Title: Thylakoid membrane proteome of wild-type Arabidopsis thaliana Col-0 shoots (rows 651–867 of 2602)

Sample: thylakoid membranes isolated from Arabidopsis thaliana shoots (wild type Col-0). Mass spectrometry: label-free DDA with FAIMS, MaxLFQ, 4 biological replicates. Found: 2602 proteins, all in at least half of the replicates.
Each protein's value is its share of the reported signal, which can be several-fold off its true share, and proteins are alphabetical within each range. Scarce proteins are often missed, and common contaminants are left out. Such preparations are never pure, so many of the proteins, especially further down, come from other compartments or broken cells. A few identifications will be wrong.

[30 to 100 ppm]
{"gene": "AAE15", "description": "Long-chain-fatty-acid--[acyl-carrier-protein] ligase AEE15, chloroplastic"}
{"gene": "accD", "description": "Acetyl-coenzyme A carboxylase carboxyl transferase subunit beta, chloroplastic"}
{"gene": "ACP3", "description": "Acyl carrier protein 3, chloroplastic"}
{"gene": "ADK1", "description": "Adenylate kinase 4"}
{"gene": "ADNT1", "description": "Mitochondrial adenine nucleotide transporter ADNT1"}
{"gene": "AIM1", "description": "Peroxisomal fatty acid beta-oxidation multifunctional protein AIM1"}
{"gene": "At1g09640", "description": "Probable elongation factor 1-gamma 1"}
{"gene": "At1g13820", "description": "alpha/beta-Hydrolases superfamily protein"}
{"gene": "At1g43560", "description": "Thioredoxin Y2, chloroplastic"}
{"gene": "At1g64430", "description": "Pentatricopeptide repeat (PPR) superfamily protein"}
{"gene": "At1g72170", "description": "Domain of unknown function (DUF543)"}
{"gene": "At1g78830", "description": "EP1-like glycoprotein 2"}
{"gene": "At2g21860", "description": "violaxanthin de-epoxidase-related"}
{"gene": "At2g27730", "description": "Uncharacterized protein At2g27730, mitochondrial"}
{"gene": "At2g35410", "description": "RNA-binding (RRM/RBD/RNP motifs) family protein"}
{"gene": "At2g38810", "description": "Probable histone H2A variant 2"}
{"gene": "At3g01060", "description": "unknown protein"}
{"gene": "At3g13930", "description": "Dihydrolipoyllysine-residue acetyltransferase component 2 of pyruvate dehydrogenase complex, mitochondrial"}
{"gene": "At3g15020", "description": "Malate dehydrogenase 2, mitochondrial"}
{"gene": "At3g51140", "description": "Protein of unknown function (DUF3353)"}
{"gene": "At4g02580", "description": "NADH dehydrogenase [ubiquinone] flavoprotein 2, mitochondrial"}
{"gene": "At4g12600", "description": "Ribosomal protein L7Ae/L30e/S12e/Gadd45 family protein"}
{"gene": "At4g12830", "description": "alpha/beta-Hydrolases superfamily protein"}
{"gene": "At4g13220", "description": "unknown protein"}
{"gene": "AT4G17140.1", "description": "pleckstrin homology (PH) domain-containing protein"}
{"gene": "At4g22380", "description": "Ribosomal protein L7Ae/L30e/S12e/Gadd45 family protein"}
{"gene": "AT5G08540.1", "description": "unknown protein"}
{"gene": "AT5G14030.1", "description": "translocon-associated protein beta (TRAPB) family protein"}
{"gene": "At5g14910", "description": "Heavy metal transport/detoxification superfamily protein"}
{"gene": "At5g16150", "description": "Plastidic glucose transporter 4"}
{"gene": "At5g19510", "description": "Elongation factor 1-beta 2"}
{"gene": "At5g24490", "description": "30S ribosomal protein, putative"}
{"gene": "At5g24690", "description": "Protein of unknown function (DUF3411)"}
{"gene": "At5g24710", "description": "Transducin/WD40 repeat-like superfamily protein"}
{"gene": "At5g47030", "description": "ATP synthase subunit delta', mitochondrial"}
{"gene": "At5g58330", "description": "Malate dehydrogenase [NADP], chloroplastic"}
{"gene": "ATAB2", "description": "Protein TAB2 homolog, chloroplastic"}
{"gene": "ATOZI1", "description": "Protein of unknown function (DUF1138)"}
{"gene": "ATP4", "description": "ATP synthase protein MI25"}
{"gene": "CAO", "description": "Chlorophyllide a oxygenase, chloroplastic"}
{"gene": "CBR1", "description": "NADH--cytochrome b5 reductase 1"}
{"gene": "CCB4", "description": "Protein COFACTOR ASSEMBLY OF COMPLEX C SUBUNIT B CCB4, chloroplastic"}
{"gene": "CHC2", "description": "Clathrin heavy chain 2"}
{"gene": "CLPP5", "description": "ATP-dependent Clp protease proteolytic subunit 5, chloroplastic"}
{"gene": "COX6B-1", "description": "Cytochrome c oxidase subunit 6b-1"}
{"gene": "CPN10", "description": "10 kDa chaperonin, mitochondrial"}
{"gene": "CPN60B1", "description": "Chaperonin 60 subunit beta 1, chloroplastic"}
{"gene": "CRTISO", "description": "Prolycopene isomerase, chloroplastic"}
{"gene": "CTF2A", "description": "FAD/NAD(P)-binding oxidoreductase family protein"}
{"gene": "CTPA1", "description": "Carboxyl-terminal-processing peptidase 1, chloroplastic"}
{"gene": "CYC1-2", "description": "Cytochrome c1 2, heme protein, mitochondrial"}
{"gene": "DGR2", "description": "Protein DUF642 L-GALACTONO-1,4-LACTONE-RESPONSIVE GENE 2"}
{"gene": "DIM", "description": "Delta(24)-sterol reductase"}
{"gene": "DJC76", "description": "Chaperone protein dnaJ C76, chloroplastic"}
{"gene": "EIF4A3", "description": "Eukaryotic initiation factor 4A-III homolog"}
{"gene": "EMB1467", "description": "NADH dehydrogenase [ubiquinone] iron-sulfur protein 1, mitochondrial"}
{"gene": "FDH1", "description": "Formate dehydrogenase, chloroplastic/mitochondrial"}
{"gene": "FSD2", "description": "Superoxide dismutase [Fe] 2, chloroplastic"}
{"gene": "GAMMACA2", "description": "Gamma carbonic anhydrase 2, mitochondrial"}
{"gene": "GAMMACAL1", "description": "Gamma carbonic anhydrase-like 1, mitochondrial"}
{"gene": "GEBPL", "description": "GLABROUS1 enhancer-binding protein-like"}
{"gene": "GLU1", "description": "Ferredoxin-dependent glutamate synthase 1, chloroplastic/mitochondrial"}
{"gene": "GLUTRBP", "description": "Glutamyl-tRNA reductase-binding protein, chloroplastic"}
{"gene": "GLYK", "description": "D-glycerate 3-kinase, chloroplastic"}
{"gene": "GRF6", "description": "14-3-3-like protein G-BOX factor 14 lambda"}
{"gene": "GSTU19", "description": "Glutathione S-transferase U19"}
{"gene": "GYRBC", "description": "DNA gyrase subunit B, chloroplastic"}
{"gene": "HEMA1", "description": "Glutamyl-tRNA reductase 1, chloroplastic"}
{"gene": "HP30-1", "description": "Chloroplastic import inner membrane translocase subunit HP30-1"}
{"gene": "HSP70-3", "description": "Heat shock 70 kDa protein 3"}
{"gene": "HSP70-6", "description": "Heat shock 70 kDa protein 6, chloroplastic"}
{"gene": "HSP90-5", "description": "Heat shock protein 90-5, chloroplastic"}
{"gene": "HSP90-7", "description": "Endoplasmin homolog"}
{"gene": "HST", "description": "Homogentisate solanesyltransferase, chloroplastic"}
{"gene": "HXK1", "description": "Hexokinase-1"}
{"gene": "JAL35", "description": "Jacalin-related lectin 35"}
{"gene": "KAS1", "description": "3-oxoacyl-[acyl-carrier-protein] synthase I, chloroplastic"}
{"gene": "LACS9", "description": "Long chain acyl-CoA synthetase 9, chloroplastic"}
{"gene": "LPAT1", "description": "1-acyl-sn-glycerol-3-phosphate acyltransferase LPAT1, chloroplastic"}
{"gene": "METK4", "description": "S-adenosylmethionine synthase 4"}
{"gene": "MOD1", "description": "Enoyl-[acyl-carrier-protein] reductase [NADH], chloroplastic"}
{"gene": "MURE", "description": "UDP-N-acetylmuramoyl-L-alanyl-D-glutamate--2,6-diaminopimelate ligase MurE homolog, chloroplastic"}
{"gene": "NAD7", "description": "NADH dehydrogenase [ubiquinone] iron-sulfur protein 2"}
{"gene": "NCL", "description": "Sodium/calcium exchanger NCL"}
{"gene": "NUCL1", "description": "Nucleolin 1"}
{"gene": "OEP24B", "description": "Outer envelope pore protein 24B, chloroplastic"}
{"gene": "OEP37", "description": "Outer envelope pore protein 37, chloroplastic"}
{"gene": "PDH-E1 ALPHA", "description": "Pyruvate dehydrogenase E1 component subunit alpha-3, chloroplastic"}
{"gene": "PDH-E1 BETA", "description": "Pyruvate dehydrogenase E1 component subunit beta-2, chloroplastic"}
{"gene": "PHB2", "description": "Prohibitin-2, mitochondrial"}
{"gene": "PIP1-5", "description": "Probable aquaporin PIP1-5"}
{"gene": "POLIB", "description": "DNA polymerase I B, chloroplastic/mitochondrial"}
{"gene": "PRXIIE", "description": "Peroxiredoxin-2E, chloroplastic"}
{"gene": "PSA3", "description": "Photosystem I assembly factor PSA3, chloroplastic"}
{"gene": "PSB27-2", "description": "Photosystem II D1 precursor processing protein PSB27-H2, chloroplastic"}
{"gene": "PSB28", "description": "Photosystem II reaction center PSB28 protein, chloroplastic"}
{"gene": "PSRP2", "description": "Small ribosomal subunit protein cS22"}
{"gene": "PTAC2", "description": "Pentatricopeptide repeat-containing protein At1g74850, chloroplastic"}
{"gene": "PTAC6", "description": "PLASTID TRANSCRIPTIONALLY ACTIVE protein 6, chloroplastic"}
{"gene": "QCR7-1", "description": "Cytochrome b-c1 complex subunit 7-1, mitochondrial"}
{"gene": "QCR9", "description": "Cytochrome b-c1 complex subunit 9, mitochondrial"}
{"gene": "RABA4B", "description": "Ras-related protein RABA4b"}
{"gene": "RABB1C", "description": "Ras-related protein RABB1c"}
{"gene": "RBG8", "description": "Glycine-rich RNA-binding protein 8"}
{"gene": "RBL9", "description": "RHOMBOID-like protein 9, chloroplastic"}
{"gene": "RD21A", "description": "Cysteine proteinase RD21A"}
{"gene": "RH3", "description": "DEAD-box ATP-dependent RNA helicase 3, chloroplastic"}
{"gene": "RPI3", "description": "Probable ribose-5-phosphate isomerase 3, chloroplastic"}
{"gene": "RPL13AB", "description": "Large ribosomal subunit protein uL13y"}
{"gene": "RPL18", "description": "Large ribosomal subunit protein uL18c"}
{"gene": "RPL18AB", "description": "Large ribosomal subunit protein eL20y"}
{"gene": "RPL22B", "description": "Large ribosomal subunit protein eL22z"}
{"gene": "RPL24A", "description": "Large ribosomal subunit protein eL24z"}
{"gene": "RPL27AC", "description": "Large ribosomal subunit protein uL15x"}
{"gene": "RPL28A", "description": "Large ribosomal subunit protein eL28z"}
{"gene": "RPL31", "description": "Large ribosomal subunit protein bL31c"}
{"gene": "RPL36C", "description": "Large ribosomal subunit protein eL36x"}
{"gene": "RPL5", "description": "Large ribosomal subunit protein uL5c"}
{"gene": "RPL7A", "description": "Large ribosomal subunit protein uL30z"}
{"gene": "RPL8C", "description": "Large ribosomal subunit protein uL2x"}
{"gene": "rpoC1", "description": "DNA-directed RNA polymerase subunit beta'"}
{"gene": "RPP2B", "description": "Large ribosomal subunit protein P2y"}
{"gene": "RPS10", "description": "Small ribosomal subunit protein uS10c"}
{"gene": "RPS13B", "description": "Small ribosomal subunit protein uS15y"}
{"gene": "rps14", "description": "Small ribosomal subunit protein uS14c"}
{"gene": "RPS16C", "description": "Small ribosomal subunit protein uS9x"}
{"gene": "RPS18A", "description": "Small ribosomal subunit protein uS13z/uS13y/uS13x"}
{"gene": "RPS27A", "description": "Small ribosomal subunit protein eS27z"}
{"gene": "RTNLB1", "description": "Reticulon-like protein B1"}
{"gene": "RUS6", "description": "Protein root UVB sensitive 6"}
{"gene": "SAMC1", "description": "S-adenosylmethionine carrier 1, chloroplastic/mitochondrial"}
{"gene": "SAR1B", "description": "Small COPII coat GTPase SAR1B"}
{"gene": "SDH6", "description": "Succinate dehydrogenase subunit 6, mitochondrial"}
{"gene": "SRP-54C", "description": "Signal recognition particle subunit SRP54 3"}
{"gene": "STR4A", "description": "Rhodanese-like domain-containing protein 4A, chloroplastic"}
{"gene": "THI1", "description": "Thiamine thiazole synthase, chloroplastic"}
{"gene": "TIM", "description": "Triosephosphate isomerase, chloroplastic"}
{"gene": "TMN2", "description": "Transmembrane 9 superfamily member 2"}
{"gene": "TOM40-1", "description": "Mitochondrial import receptor subunit TOM40-1"}
{"gene": "UBC9", "description": "SUMO-conjugating enzyme UBC9"}
{"gene": "VHA-C", "description": "V-type proton ATPase subunit C"}
{"gene": "VLN3", "description": "Villin-3"}
{"gene": "WHY1", "description": "Single-stranded DNA-binding protein WHY1, chloroplastic"}
{"gene": "ycf3", "description": "Photosystem I assembly protein Ycf3"}
{"gene": "ZDS1", "description": "Zeta-carotene desaturase, chloroplastic/chromoplastic"}

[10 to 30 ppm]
{"gene": "AATP1", "name": "ADP,ATP carrier protein 1, chloroplastic"}
{"gene": "ACO3", "name": "Aconitate hydratase 3, mitochondrial"}
{"gene": "AOX4", "name": "Ubiquinol oxidase 4, chloroplastic/chromoplastic"}
{"gene": "APS1", "name": "ATP sulfurylase 1, chloroplastic"}
{"gene": "APX1", "name": "L-ascorbate peroxidase 1, cytosolic"}
{"gene": "ARGAH2", "name": "Arginase 2, chloroplastic/mitochondrial"}
{"gene": "ASP1", "name": "Aspartate aminotransferase, mitochondrial"}
{"gene": "At1g22850", "name": "SNARE associated Golgi protein family"}
{"gene": "At1g48610", "name": "Putative DNA-binding protein At1g48610"}
{"gene": "At1g68590", "name": "Small ribosomal subunit protein cS23z"}
{"gene": "At2g37660", "name": "Uncharacterized protein At2g37660, chloroplastic"}
{"gene": "At3g26085", "name": "CAAX amino terminal protease family protein"}
{"gene": "At3g32930", "name": "unknown protein"}
{"gene": "At3g48140", "name": "B12D protein"}
{"gene": "At3g50685", "name": "unknown protein"}
{"gene": "At5g02940", "name": "Putative ion channel POLLUX-like 1"}
{"gene": "At5g08180", "name": "H/ACA ribonucleoprotein complex subunit 2-like protein"}
{"gene": "At5g23890", "name": "LOCATED IN: mitochondrion, chloroplast thylakoid membrane, chloroplast, plastid, chloroplast envelope"}
{"gene": "At5g27560", "name": "Domain of unknown function (DUF1995)"}
{"gene": "At5g52840", "name": "Probable NADH dehydrogenase [ubiquinone] 1 alpha subcomplex subunit 5, mitochondrial"}
{"gene": "At5g65840", "name": "Thioredoxin superfamily protein"}
{"gene": "ATHX", "name": "Thioredoxin X, chloroplastic"}
{"gene": "CBF5", "name": "H/ACA ribonucleoprotein complex subunit 4"}
{"gene": "CBSX3", "name": "CBS domain-containing protein CBSX3, mitochondrial"}
{"gene": "CCS1", "name": "Cytochrome c biogenesis protein CCS1, chloroplastic"}
{"gene": "CLH1", "name": "Chlorophyllase-1"}
{"gene": "COPT5", "name": "Copper transporter 5"}
{"gene": "CP12-2", "name": "Calvin cycle protein CP12-2, chloroplastic"}
{"gene": "CSD2", "name": "Superoxide dismutase [Cu-Zn] 2, chloroplastic"}
{"gene": "DHAR3", "name": "Glutathione S-transferase DHAR3, chloroplastic"}
{"gene": "emb2004", "name": "RNI-like superfamily protein"}
{"gene": "FAD7", "name": "sn-2 acyl-lipid omega-3 desaturase (ferredoxin), chloroplastic"}
{"gene": "FAX1", "name": "Protein FATTY ACID EXPORT 1, chloroplastic"}
{"gene": "FKBP17-1", "name": "Peptidyl-prolyl cis-trans isomerase FKBP17-1, chloroplastic"}
{"gene": "GNAT5", "name": "GCN5-related N-acetyltransferase 5, chloroplastic"}
{"gene": "GSL-OH", "name": "Probable 2-oxoacid dependent dioxygenase"}
{"gene": "HCF173", "name": "Protein HIGH CHLOROPHYLL FLUORESCENCE PHENOTYPE 173, chloroplastic"}
{"gene": "HSP70-9", "name": "Heat shock 70 kDa protein 9, mitochondrial"}
{"gene": "KEA2", "name": "K(+) efflux antiporter 2, chloroplastic"}
{"gene": "MSD1", "name": "Superoxide dismutase [Mn] 1, mitochondrial"}
{"gene": "MT-CYB", "name": "Cytochrome b"}
{"gene": "NAD9", "name": "NADH dehydrogenase [ubiquinone] iron-sulfur protein 3"}
{"gene": "OASC", "name": "Cysteine synthase, mitochondrial"}
{"gene": "PAG1", "name": "Proteasome subunit alpha type-3"}
{"gene": "PIP2-7", "name": "Aquaporin PIP2-7"}
{"gene": "PME3", "name": "Pectinesterase/pectinesterase inhibitor 3"}
{"gene": "PSAT1", "name": "Phosphoserine aminotransferase 1, chloroplastic"}
{"gene": "PTAC10", "name": "Protein PLASTID TRANSCRIPTIONALLY ACTIVE 10"}
{"gene": "PTAC14", "name": "Protein PLASTID TRANSCRIPTIONALLY ACTIVE 14"}
{"gene": "PTAC18", "name": "plastid transcriptionally active 18"}
{"gene": "RABA1B", "name": "Ras-related protein RABA1b"}
{"gene": "RABE1A", "name": "Ras-related protein RABE1a"}
{"gene": "RACK1A", "name": "Small ribosomal subunit protein RACK1z"}
{"gene": "RHON1", "name": "Rho-N domain-containing protein 1, chloroplastic"}
{"gene": "RIDA", "name": "Reactive Intermediate Deaminase A, chloroplastic"}
{"gene": "RPL35A", "name": "Large ribosomal subunit protein uL29z"}
{"gene": "RPL7C", "name": "Large ribosomal subunit protein uL30x"}
{"gene": "RPS12A", "name": "Small ribosomal subunit protein eS12z"}
{"gene": "RPS2C", "name": "Small ribosomal subunit protein uS5x"}
{"gene": "RPS3AA", "name": "Small ribosomal subunit protein eS1z"}
{"gene": "rps8", "name": "Small ribosomal subunit protein uS8c"}
{"gene": "SEC31B", "name": "Protein transport protein SEC31 homolog B"}
{"gene": "SFR2", "name": "Galactolipid galactosyltransferase SFR2, chloroplastic"}
{"gene": "SIR", "name": "Assimilatory sulfite reductase (ferredoxin), chloroplastic"}
{"gene": "SS1", "name": "Starch synthase 1, chloroplastic/amyloplastic"}
{"gene": "TGD2", "name": "Protein TRIGALACTOSYLDIACYLGLYCEROL 2, chloroplastic"}
{"gene": "TIC21", "name": "Protein TIC 21, chloroplastic"}
{"gene": "TIC214", "name": "Protein TIC 214"}
{"gene": "TIF4A-2", "name": "Eukaryotic initiation factor 4A-2"}
{"gene": "TIP1-1", "name": "Aquaporin TIP1-1"}
{"gene": "VHA-a3", "name": "V-type proton ATPase subunit a3"}
{"gene": "VHA-H", "name": "V-type proton ATPase subunit H"}